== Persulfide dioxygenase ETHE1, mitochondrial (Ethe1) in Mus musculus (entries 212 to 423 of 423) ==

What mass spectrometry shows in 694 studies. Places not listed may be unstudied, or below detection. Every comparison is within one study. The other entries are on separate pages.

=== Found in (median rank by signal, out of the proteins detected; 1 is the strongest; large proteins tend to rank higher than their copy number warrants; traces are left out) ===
* cytotoxic T cells	#2500 of 6600 (5 studies, 1500 to 2800)
* hematopoietic progenitor cells	#2500 of 6600 (1 study)
* MutuDC cells	#2500 of 6400 (1 study)
* abscess interface (Mus musculus with Staphylococcus aureus)	#1500 of 2200 (1 study)
* NIH-3T3 cells	#2200 of 4900 (7 studies, 1300 to 3600)
* olfactory bulb	#1900 of 3600 (3 studies, 1900 to 2100)
* T cells	#2600 of 6100 (3 studies, 1600 to 2800)
* cortico-hippocampal neurons	#2000 of 3800 (1 study)
* retinal progenitor cells	#2300 of 4700 (1 study)
* frontal cortex	#2400 of 5400 (2 studies, 2000 to 2900)
* MH22a cells	#2600 of 6300 (1 study)
* CD8+ T cells	#2700 of 6700 (11 studies, middle half 2600 to 3200)
* activated splenocytes	#2400 of 5000 (1 study)
* LM3 cells	#2500 of 5800 (1 study)
* pericytes	#2400 of 5000 (1 study)
* subcutaneous adipose tissue	#2700 of 6200 (2 studies, 2000 to 3400)
* activated B cells	#3000 of 7800 (2 studies, 2400 to 3700)
* skin	#1800 of 2700 (3 studies, 1300 to 2000)
* primary neurons	#3400 of 9200 (1 study)
* brainstem	#2000 of 3300 (1 study)
* embryonic cerebral cortex	#2800 of 6200 (2 studies, 2400 to 3200)
* immortalized bone marrow-derived macrophages	#2400 of 4400 (5 studies, 1100 to 3000)
* pancreatic ductal adenocarcinoma xenograft (Homo sapiens with Mus musculus)	#1900 of 2800 (1 study)
* pancreatic epithelial cells	#2600 of 5400 (1 study)
* B16 cells	#2700 of 5600 (1 study)
* spinal cord stem cell cultures	#2600 of 4900 (1 study)
* MEF cells	#2600 of 5100 (1 study)
* alveolar macrophages	#2300 of 4000 (1 study)
* prefrontal cortex	#2800 of 5600 (4 studies, 2600 to 3200)
* visceral adipose tissue	#3000 of 6400 (2 studies, 2500 to 3500)
* thalamus	#3500 of 8800 (1 study)
* 3T3-L1 adipocytes	#2000 of 3000 (1 study)
* prostate	#2100 of 3100 (2 studies, 2000 to 2200)
* NCU10K cells	#2300 of 3600 (1 study)
* retina	#2600 of 4800 (7 studies, 1600 to 4000)
* immortalized macrophages	#2700 of 4900 (1 study)
* spinal cord neural stem cells	#2800 of 5400 (1 study)
* submandibular gland	#2400 of 3900 (1 study)
* embryonic stem cells	#3000 of 5700 (11 studies, middle half 2300 to 3300)
* cortical neurons	#3100 of 6000 (5 studies, 1600 to 3300)
* Paneth cells (Mus musculus with Salmonella enterica)	#2800 of 4600 (1 study)
* naive CD8+ T cells	#2800 of 4700 (2 studies, 2600 to 3000)
* activated CD4+ T cells	#2800 of 4600 (2 studies, 2600 to 3000)
* hippocampal neurons	#3500 of 7300 (2 studies, 3400 to 3600)
* spermatogonia	#3200 of 5900 (2 studies, 2900 to 3600)
* lung tumor	#3000 of 5000 (2 studies, 2600 to 3400)
* sublingual gland	#2700 of 3900 (1 study)
* BV-2 cells	#3500 of 6200 (3 studies, 910 to 3700)
* muscle stem cells	#3400 of 5900 (2 studies, 3000 to 3800)
* gastruloids	#3100 of 5000 (1 study)
* Paneth cells	#3000 of 4600 (1 study)
* posterior presomitic mesoderm	#3900 of 7400 (1 study)
* somites	#3900 of 7500 (1 study)
* anterior presomitic mesoderm	#4100 of 7500 (1 study)
* ML-1 cells	#3900 of 7000 (1 study)
* neural retina	#3800 of 6200 (2 studies, 2800 to 4900)
* pluripotent stem cells	#4100 of 7000 (1 study)
* testis	#4600 of 8400 (3 studies, 4200 to 6800)
* mammary xenograft tumor (Homo sapiens with Mus musculus)	#4600 of 8100 (1 study)
* Th2 cells	#4400 of 7200 (2 studies, 4200 to 4500)
* lymph node T cells	#4300 of 7000 (1 study)
* forebrain	#4500 of 7600 (1 study)
* head	#4000 of 5800 (1 study)
* spermatocytes	#4900 of 7000 (1 study)

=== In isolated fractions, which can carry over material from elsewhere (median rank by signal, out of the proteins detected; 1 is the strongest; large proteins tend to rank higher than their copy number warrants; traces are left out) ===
* mesothelial cells, membranes	#88 of 6000 (1 study)
* small intestinal epithelial cells, membranes	#200 of 6400 (1 study)
* bone marrow, membranes	#260 of 8500 (1 study)
* liver, cytoplasm	#330 of 6600 (1 study)
* kidney, mitochondria	#170 of 1100 (2 studies, 160 to 180)
* kidney tubular epithelial cells, mitochondria	#200 of 1400 (1 study)
* kidney, nuclear extract	#450 of 7200 (1 study)
* liver, mitochondria	#250 of 1800 (8 studies, middle half 190 to 360)
* skeletal muscle, mitochondria	#220 of 1000 (1 study)
* primary hepatocytes, insoluble fraction	#340 of 2200 (1 study)
* primary hepatocytes, culture medium	#400 of 2900 (1 study)
* bone marrow neutrophils, neutrophil extracellular traps	#550 of 4600 (1 study)
* liver, nuclear extract	#670 of 6500 (1 study)
* heart, mitochondria	#300 of 1300 (7 studies, 200 to 380)
* dental epithelium, nucleus	#390 of 2000 (1 study)
* brain microvessels, microvascular fragments	#1000 of 9100 (1 study)
* brain, mitochondria	#570 of 2700 (2 studies, 480 to 670)
* brain endothelial cells, extracellular vesicles	#780 of 4900 (1 study)
* bone marrow neutrophils, neutrophil extracellular traps (Mus musculus with SFTS virus)	#740 of 4200 (1 study)
* kidney, extracted fraction	#670 of 2300 (1 study)
* brown adipocytes, mitochondria	#840 of 3200 (1 study)
* GT1-7 cells, mitochondria	#900 of 3400 (1 study)
* small intestinal epithelial cells, cytosol	#1100 of 4900 (1 study)
* hepatic stellate cells, membranes	#1000 of 3900 (1 study)
* embryonic fibroblasts, membranes	#1000 of 3700 (1 study)
* cerebral cortex, synaptosomes	#1500 of 8100 (1 study)
* liver, membranes	#1000 of 3500 (1 study)
* hippocampus, synaptosomes	#1400 of 6600 (2 studies, 950 to 1900)
* cortical neuron soma, soma	#1300 of 5800 (1 study)
* heart, membranes	#1300 of 4900 (1 study)
* inferior colliculus, synaptosome-enriched P2 fraction	#1300 of 4700 (1 study)
* brown adipose tissue, mitochondria	#1200 of 4300 (1 study)
* C2C12 cells, cytoplasm	#1600 of 6900 (1 study)
* heart left ventricle, soluble fraction	#1500 of 5500 (1 study)
* striatum, synaptosomes	#2300 of 7800 (1 study)

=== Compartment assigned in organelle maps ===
* mitochondrion	cortical neurons, primary neurons, liver, E14TG2a cells

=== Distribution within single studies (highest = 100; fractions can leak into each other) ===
* liver mitochondria 100, kidney mitochondria 91, heart mitochondria 50, brown adipose tissue mitochondria 19
* left ventricle 100, right ventricle 96, left atrium 41, right atrium 39
* kidney 100, liver 71, brain 31
* kidney 100, lung 10, spleen 6, thymus 4
* BV-2 cells 100, cultured microglia 78, microglia 24
* kidney 100, liver 69, brain 27
* large intestine 100, kidney 36, heart 30, stomach 20, down to gonadal adipose tissue 3
* dorsal spinal cord 100, paw skin 49, dorsal root ganglion 35, sciatic nerve 30
* fractions of neural stem cells: whole 100, cytosol 74, nucleus 44
* fractions of 4T1 cells: motile vesicles 100, blebbisomes 37, 2800 g pellet 18, large extracellular vesicles 6, down to small extracellular vesicles 1

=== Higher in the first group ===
* trametinib plus nintedanib (3 days) vs untreated, in secreted proteins in concentrated culture supernatant of mouse 9091 pancreatic cancer cells: 2.1-fold (n=3)
* trametinib plus nintedanib (7 days) vs untreated, in secreted proteins in concentrated culture supernatant of mouse 9091 pancreatic cancer cells: 2.5-fold (n=3)
* quizartinib (24 h) vs untreated, in mouse Ba/F3 cells expressing FLT3-ITD with the insertion in the juxtamembrane domain: 1.5-fold (n=4)
* 12 weeks high-fat diet vs chow diet, in wild type, in brown adipose tissue of mice: 2.6-fold (n=4)
* CYLD-deficient vs wild-type, day 3 of reprogramming, in mouse embryonic fibroblasts and early iPSC colonies during reprogramming with Yamanaka factors: 2.6-fold (n=3)
* CYLD-deficient vs wild-type, day 4 of reprogramming, in mouse embryonic fibroblasts and early iPSC colonies during reprogramming with Yamanaka factors: 1.8-fold (n=3)
* Ssbp1 knockout vs control, in ultrapure mitochondria isolated from hearts of 17-week-old mice: 1.9-fold (n=5)
* Polrmt knockout vs control, in Percoll-purified mitochondria from hearts of mice: 1.6-fold (n=9)
* day 4 neutrophils vs day 0 progenitors, control cells, in neutrophils differentiated from mouse Hoxb8 cells for 4 days vs mouse Hoxb8 cell-derived progenitors, before differentiation: 3.1-fold (n=3)
* differentiated enterocyte-like state (Wnt inhibition with IWP-2) vs crypt-like state (Wnt stimulation with CHIR99021), in mini-gut organoids grown from mouse Lgr5+ intestinal stem cells in Matrigel: 2.4-fold (n=3)
* differentiated (Wnt inhibition, IWP-2) vs crypt-like (Wnt stimulation, CHIR99021), in mini-gut organoids grown in Matrigel from mouse Lgr5+ intestinal stem cells: 2.4-fold (n=3)
* 4 weeks vs 1 week of age, in kidney of C57BL/6J mice: 5.2-fold (n=10)
* Slc6a6 (TauT) knockout vs wild type, in Lin-negative leukemia stem cells sorted from spleens of leukemic mice: 2.1-fold (n=5)
* NPLC0393 vs no NPLC0393, both with CCl4, in liver of male C57BL/6 mice: 1.3-fold (n=3)
* 4 weeks vs 1 week of age, in liver of C57BL/6J mice: 3-fold (n=10)
* Ndufs4 knockout vs non-targeting control, in allograft tumors of mouse melanoma cells grown in C57BL/6 mice: 1.4-fold (n=4)
* valinomycin vs vehicle, in mouse NIH-3T3 fibroblasts: 2.7-fold (n=3)
* postnatal day 21 vs day 15, in oocytes isolated from mouse ovaries: 1.5-fold (n=6)

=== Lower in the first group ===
* high-fat diet vs regular chow diet, 3 months, in aorta of Ldlr-deficient mice: 1.7-fold (n=4)
* LPS + IL-4 stimulation vs naive, in primary B cells from mouse lymph nodes, activated in culture: 1.5-fold (n=3)
* activated vs naive, in primary B cells from mouse lymph nodes: 1.6-fold (n=3)
* LPS and IL-4 (24 h) vs naive, in CD19+ B cells sorted from lymph nodes of adult C57BL/6 mice: 1.6-fold (n=3)
* anti-CD40 + IL-4 (40 h) vs naive, in B cells purified from lymph nodes of adult C57BL/6 mice: 1.8-fold (n=3)
* anti-IgM (40 h) vs naive, in B cells purified from lymph nodes of adult C57BL/6 mice: 2-fold (n=3)
* anti-IgM + anti-CD40 (40 h) vs naive, in B cells purified from lymph nodes of adult C57BL/6 mice: 2.6-fold (n=3)
* anti-IgM + anti-CD40 + IL-4 (40 h) vs naive, in B cells purified from lymph nodes of adult C57BL/6 mice: 2.9-fold (n=3)
* anti-IgM + IL-4 (40 h) vs naive, in B cells purified from lymph nodes of adult C57BL/6 mice: 2.5-fold (n=3)
* Compound 27 Elovl1 inhibitor (5 days) vs vehicle, in cytoplasmic fraction of bone marrow cells from INR leukemic mice co-cultured with bone marrow endothelial cells: 1.6-fold (n=3)
* Zbed6 knockout vs wild type, in C2C12 mouse myoblast cells: 1.5-fold
* Igf2 GGCT motif deletion vs wild type, in C2C12 mouse myoblast cell lysates: 2-fold
* FOXK1 overexpression vs empty vector, both activated with CD3/CD28 for 48 h, in primary CD4+ T cells from mice transduced with a Foxk1 vector vs primary CD4+ T cells from mice transduced with an empty vector: 1.6-fold (n=4)
* CD3/CD28 stimulation for 48 h vs not stimulated, Foxk1 knockout, in CD8+ T cells from wild-type mice: 2.6-fold (n=4)
* Citrobacter rodentium infection (14 days) vs uninfected, in epithelial Dhps-deleted mice, in isolated colonic epithelial cells of mice: 1.6-fold (n=3)
* wild-type C. rodentium-attached cells (6 dpi) vs uninfected, in EpCAM+ colonic epithelial cells sorted from distal colon of C57BL/6 mice: 1.8-fold (n=3)
* CRM12 C. rodentium-attached cells (6 dpi) vs uninfected, in EpCAM+ colonic epithelial cells sorted from distal colon of C57BL/6 mice: 1.7-fold (n=3)
* 48 h vs 0 h, in mouse embryonic stem cell-derived gastruloids: 1.8-fold (n=3)
* 72 h vs 0 h, in mouse embryonic stem cell-derived gastruloids: 1.5-fold (n=3)
* LPS (24 h) vs untreated, in wild type cells, in immortalized adult-derived mouse microglial (IMG) cells: 1.6-fold (n=3)
* LPS (24 h) vs untreated, in Kdm5b knockout cells, in immortalized adult-derived mouse microglial (IMG) cells: 1.7-fold (n=3)
* LPS (24 h) vs untreated, in MARCKS knockout cells, in immortalized mouse macrophages with CRISPR MARCKS knockout: 1.6-fold (n=3)
* wild-type Citrobacter rodentium infection vs uninfected, in intestinal epithelial cells isolated from the colon of mice: 1.6-fold (n=2)
* unilateral ureteral obstruction vs sham operation, in kidney of adult mice: 6-fold (n=5)
* DEN-induced tumor vs nontumor tissue of DEN-treated mice, in mitochondria isolated from liver of adult C3H/HeJ mice: 2-fold (n=9)
* Apc/Smad4 intestinal cancer cachexia vs wild-type littermates, females, in liver of C57BL/6N-background mice: 1.7-fold (n=2)
* Apc/Smad4 intestinal cancer cachexia vs wild-type littermates, males, in liver of C57BL/6N-background mice: 1.8-fold (n=2)
* SEKI melanoma xenograft cachexia vs tumour-free controls, females, in liver of BALB/c nude mice: 1.4-fold (n=2)
* CDAHFD vs regular chow, in liver of mice: 1.6-fold (n=6)
* NRF1 knockout vs control, in liver of adult C57BL/6 mice: 3.4-fold (n=12)
* high-fat diet vs chow diet, both vehicle-treated, in liver tissue of adult male C57BL/6N mice on a high-fat diet vs liver tissue of adult male C57BL/6N mice on a chow diet: 1.8-fold (n=3)
* high-fat diet vs chow diet, both vehicle-treated, in ultrapure mitochondria isolated from liver of adult male C57BL/6N mice on a high-fat diet vs ultrapure mitochondria isolated from liver of adult male C57BL/6N mice on a chow diet: 1.7-fold (n=3)
* high-fat diet vs normal chow diet, in liver of adult male C57BL/6J mice: 1.5-fold (n=2)
* advanced NASH (fibrotic) vs normal, in liver of mice: 1.8-fold (n=8)
* high-fat diet vs regular chow diet, 3 months, in liver of Ldlr-deficient mice: 2.2-fold (n=6)
* high-fat diet vs regular chow diet, 6 months, in liver of Ldlr-deficient mice: 2.1-fold (n=6)
* hepatocyte Atg7 knockout with p62 S351A vs control, in cytoplasmic fraction of livers from 3-month-old C57BL/6 mice: 1.9-fold
* p62 T352A knock-in vs p62 wild type, both with hepatocyte Atg7 knockout, in cytoplasmic fraction of livers from 3-month-old C57BL/6 mice: 1.6-fold
* hepatocyte Atg7 knockout with p62 T352A vs control, in cytoplasmic fraction of livers from 3-month-old C57BL/6 mice: 1.9-fold
* C26 tumour-bearing cachexia vs PBS control, both vehicle-treated, in liver of adult male CD2F1 mice: 1.9-fold (n=4)
* high-fat diet vs normal chow diet, in liver of mice: 2-fold (n=8)
* 32 °C vs 37 °C, both in 350 mOsm/l medium, in quiescent primary lung fibroblasts from mice, grown to confluence in culture: 1.4-fold (n=2)
* IL-4 vs untreated, in cultured primary mouse mast cells: 1.7-fold (n=4)
* IgE and IL-4 vs untreated, in cultured primary mouse mast cells: 1.5-fold (n=4)
* 24 h activation with anti-CD3/CD28 vs resting, young mice, in naive CD4+ T cells purified from spleens of mice: 2-fold (n=3)
* cycloheximide vs control, in mouse NIH/3T3 fibroblasts: 1.8-fold (n=4)
* treated vs untreated, in proximal colon of mice: 1.6-fold (n=8)
* high-fat diet, L-NAME and chronic hypoxia vs standard chow diet, in right ventricle of adult mice: 1.7-fold (n=4)
* glutamatergic neuron-specific Fbxo7 knockout vs wild type, in synaptic membrane fraction from striatum of mice: 2-fold (n=3)

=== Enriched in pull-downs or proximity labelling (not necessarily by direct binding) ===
* Twinkle-APEX2 vs empty vector, in APEX2 proximity-labelling streptavidin pull-downs from mouse C2C12 myoblasts: quantified only in Twinkle-APEX2 (n=3)
* Twinkle-K320E-APEX2 vs empty vector, in APEX2 proximity-labelling streptavidin pull-downs from mouse C2C12 myoblasts: quantified only in K320E-APEX2 (n=3)

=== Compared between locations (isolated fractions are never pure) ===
* MoVes vs small EVs, in extracellular vesicles from mouse 4T1 breast cancer cells: 79-fold higher (n=3)
* MoVes vs large EVs, in extracellular vesicles from mouse 4T1 breast cancer cells: 14-fold higher (n=3)
* cTECs vs mTECs, in Mus musculus: 1.5-fold lower (n=3)
* distal vs proximal colon epithelium, in Mus musculus: 1.9-fold lower (n=4)
* dorsal spinal cord vs dorsal root ganglia, in Mus musculus: 2.8-fold higher (n=6)
* heart vs brown adipose tissue, in Mus musculus mitochondria: 2.9-fold higher (n=5)
* kidney vs brain, in Mus musculus: 3.2-fold higher (n=2)
* kidney vs brain, in Mus musculus: 3.6-fold higher (n=2)
* kidney vs liver, ZT4, in Mus musculus nuclear extract: 1.6-fold higher (n=3)
* kidney vs liver, ZT7, in Mus musculus nuclear extract: 3.1-fold higher (n=3)
* abscess vs cortex, 4 days post infection, in Mus musculus: 4.5-fold lower (n=3)
* left atrium vs left ventricle, in heart tissue of mice: 2.4-fold lower (n=3)
* liver vs heart, in Mus musculus mitochondria: 1.9-fold higher (n=5)
* lobule layer 8 vs lobule layer 1, in hepatocytes sorted by CD73 and E-cadherin from mouse liver: 3.2-fold higher (n=5)
* liver vs brain, in Mus musculus: 2.3-fold higher (n=2)
* liver vs brain, in Mus musculus: 2.5-fold higher (n=2)
* lung vs kidney, in Mus musculus: 11-fold lower (n=3)
* lung vs liver, ZT7, in Mus musculus nuclear extract: 2.7-fold lower (n=3)
* lung vs liver, ZT10, in Mus musculus nuclear extract: 9-fold lower (n=3)
* mesangial cells vs endothelial cells, in Mus musculus: 1.5-fold higher (n=5)
* nucleus vs whole cell input, in mouse neural stem cells: 2.3-fold lower (n=4)
* outer nuclear layer vs photoreceptor segments, in control mice, in Mus musculus: 4.7-fold lower (n=6)
* right atrium vs right ventricle, in heart tissue of mice: 2.5-fold lower (n=3)
* thymus vs spleen, in Mus musculus: 1.7-fold lower (n=3)

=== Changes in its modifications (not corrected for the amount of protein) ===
* S14 phosphorylation (Q9DCM0): 4OHT induction of cRAF-ErT2 (2 h) vs non-induced, both with DMSO, in Erk1-knockout, Erk2-null mouse embryonic stem cells expressing analogue-sensitive Erk2 Q103A and inducible cRAF-ErT2: 1.6-fold higher (n=3)
* S14 phosphorylation (Q9DCM0): 1-NM-PP1 vs DMSO pretreatment, both with 4OHT induction, in Erk1-knockout, Erk2-null mouse embryonic stem cells expressing analogue-sensitive Erk2 Q103A and inducible cRAF-ErT2: 1.7-fold lower (n=3)
* S14 phosphorylation (Q9DCM0): high-fat diet (vehicle) vs chow diet, both with insulin challenge, in liver of mice: 2.9-fold lower (n=7)
* S14 phosphorylation (Q9DCM0): long-acting glucagon analogue vs vehicle, chow diet, in liver of mice: 2.1-fold higher (n=4)
* S14 phosphorylation (Q9DCM0): 32 °C vs 37 °C, both in 350 mOsm/l medium, in quiescent primary lung fibroblasts from mice, grown to confluence in culture: 1.9-fold higher (n=2)
* S14 phosphorylation (Q9DCM0): compound 258 (2 h) vs vehicle (2 h), in muscle bundles of mice: 2.3-fold higher (n=5)
* S14 phosphorylation (Q9DCM0): Fgfr2 lacking exon 18 overexpression vs GFP, in mouse NMuMG mammary epithelial cells stably expressing the indicated construct: 1.5-fold lower (n=4)
* S14 phosphorylation (Q9DCM0): Fgfr2 lacking exon 18 fused to Bicc1 vs full-length Fgfr2 fused to Bicc1, in mouse NMuMG mammary epithelial cells stably expressing the indicated construct: 2-fold lower (n=3)
* S218 phosphorylation (Q9DCM0): human ULK1 re-expression vs vector control, both starved in HBSS, in ULK1/ULK2 double knockout mouse embryonic fibroblasts: 4.2-fold higher (n=5)